Title: Pseudomonas aeruginosa spuE Spermidine-binding periplasmic protein SpuE

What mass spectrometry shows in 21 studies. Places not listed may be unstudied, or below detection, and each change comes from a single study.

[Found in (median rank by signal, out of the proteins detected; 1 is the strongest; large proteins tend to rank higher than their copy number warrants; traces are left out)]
- pellicle biofilm [#120 of 1800 (1 study)]
- cultured cells [#410 of 2800 (14 studies, middle half 290 to 740)]
- cultured cells (Pseudomonas aeruginosa with Pseudomonas phage WCHPA-P1) [#830 of 3400 (1 study)]
- intracellular in epithelial cells (Pseudomonas aeruginosa with Homo sapiens) [#1200 of 4200 (1 study)]
- cultured cells (Pseudomonas aeruginosa with Pseudomonas phage phiKZ) [#1100 of 3000 (2 studies, 1000 to 1100)]

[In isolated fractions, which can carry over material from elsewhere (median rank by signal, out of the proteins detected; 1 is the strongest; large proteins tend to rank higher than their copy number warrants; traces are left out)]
- cultured cells, culture medium [#81 of 490 (3 studies, 42 to 88)]
- cultured cells, cell surface [#120 of 930 (1 study)]
- cultured cells, soluble fraction [#460 of 2200 (1 study)]
- cultured cells, membranes [#700 of 3600 (1 study)]

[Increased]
- Pseudomonas aeruginosa clinical isolate LESB58 grown in cation-adjusted Mueller-Hinton broth | hydrogen peroxide (2 h) vs untreated 2 h control | 1.6-fold (n=4)

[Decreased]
- Pseudomonas aeruginosa clinical isolate LESB58 grown in cation-adjusted Mueller-Hinton broth | aztreonam (4 h) vs untreated 4 h control | 3.1-fold (n=4)
- Pseudomonas aeruginosa clinical isolate LESB58 grown in cation-adjusted Mueller-Hinton broth | piperacillin (4 h) vs untreated 4 h control | 2.5-fold (n=4)
- Pseudomonas aeruginosa cultured in LB medium to early stationary phase | oxaborole-resistant mutant 5 vs wild type | 1.5-fold (n=4)
- Pseudomonas aeruginosa cultured in LB medium to early stationary phase | oxaborole-resistant mutant 7 vs wild type | 1.6-fold (n=4)
- Pseudomonas aeruginosa cultured in LB medium to early stationary phase | oxaborole-resistant mutant 10 vs wild type | 1.7-fold (n=4)
- Pseudomonas aeruginosa UCBPP-PA14 cells in MOPS minimal medium | nutrient-replete growth vs 48 h nitrogen starvation | 2.4-fold (n=4)
- extracellular protein fraction of Pseudomonas aeruginosa PA14 cultures grown in minimal medium for 18 h | AHL mixture vs DMSO vehicle in lasI/rhlI double mutant | 4.8-fold (n=3)